Letm1, Mitochondrial proton/calcium exchanger protein in Drosophila melanogaster [P91927]

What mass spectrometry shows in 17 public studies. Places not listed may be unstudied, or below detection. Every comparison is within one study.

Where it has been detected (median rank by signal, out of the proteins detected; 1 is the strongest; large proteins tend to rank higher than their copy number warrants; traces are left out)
flight muscle: #350 of 2200 (1 study)
larva: #640 of 5100 (2 studies, 470 to 800)
whole body: #570 of 3100 (3 studies, 450 to 1000)
testis: #910 of 5700 (1 study)
head: #860 of 4600 (4 studies, 450 to 1400)
prepupa: #1200 of 6900 (1 study)
female reproductive tract: #630 of 1700 (1 study)
midgut: #880 of 1900 (2 studies, 770 to 990)
embryo: #820 of 1600 (1 study)
S2R+ cells: #1500 of 4200 (1 study)
male accessory gland: #930 of 1500 (1 study)

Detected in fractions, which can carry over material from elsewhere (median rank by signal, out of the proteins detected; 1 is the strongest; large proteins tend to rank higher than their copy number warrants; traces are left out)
L2-4 cells, soluble nuclear extract: #700 of 3800 (1 study)
L2-4 cells, membranes: #960 of 3900 (1 study)
Kc167 cells, nucleus: #970 of 3600 (1 study)
L2-4 cells, chromatin: #1000 of 3400 (1 study)

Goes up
Virilizer knockdown vs lacZ control knockdown [Drosophila S2R+ cells]: 1.5x (n=4)